Macaca mulatta Matrix remodeling-associated protein 8 (MXRA8)

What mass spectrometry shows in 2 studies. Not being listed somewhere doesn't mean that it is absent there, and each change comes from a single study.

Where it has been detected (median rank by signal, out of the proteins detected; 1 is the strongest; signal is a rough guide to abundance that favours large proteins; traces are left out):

  aortic arch  no. 2900 of 4800 (1 study)
  uterus  no. 3200 of 4800 (1 study)

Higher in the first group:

  gestation day 110 vs day 85 — albumin-depleted amniotic fluid from pregnant rhesus macaques — 1.6x (n=7)
  gestation day 135 vs day 85 — albumin-depleted amniotic fluid from pregnant rhesus macaques — 2.2x (n=7)